Title: rhebl1 GTP-binding protein Rheb in Danio rerio

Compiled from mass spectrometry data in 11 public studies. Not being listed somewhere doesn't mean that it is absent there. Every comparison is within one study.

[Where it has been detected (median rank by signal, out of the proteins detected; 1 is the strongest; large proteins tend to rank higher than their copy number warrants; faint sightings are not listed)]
- PAC2 cells: #680 of 6400 (1 study)
- gastrointestinal tract: #720 of 1700 (1 study)
- ventricle: #1400 of 5000 (1 study)
- endothelial cells: #860 of 2000 (1 study)
- sperm: #1400 of 4700 (1 study)
- larval trunk: #1900 of 5700 (1 study)
- atrium: #1900 of 5300 (1 study)
- embryo: #1900 of 3800 (1 study)
- eye: #1700 of 2700 (1 study)
- liver: #2500 of 5200 (1 study)

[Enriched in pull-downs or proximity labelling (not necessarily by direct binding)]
- BONCAT (DBCO-agarose click) pull-downs from whole zebrafish larvae; AHA-labeled (4 mM, 48 h) vs unlabeled control: quantified only in AHA 48 h (n=3)

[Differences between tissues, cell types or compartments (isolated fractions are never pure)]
- lens of adult wild-type AB zebrafish; lens nucleus vs lens cortex: 1.7× higher (n=3)